Title: Oryza sativa Os06g0549300 protein (Os06g0549300) [A0A0P0WXN6]

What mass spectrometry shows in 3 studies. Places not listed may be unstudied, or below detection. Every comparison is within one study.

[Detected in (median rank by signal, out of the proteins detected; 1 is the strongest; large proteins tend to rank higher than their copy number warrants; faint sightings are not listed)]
- shoot: no. 1000 of 4300 (1 study)
- shoot (Oryza sativa with Rhizoctonia solani): no. 1100 of 4300 (1 study)
- leaf: no. 3100 of 7700 (2 studies, 2400 to 3700)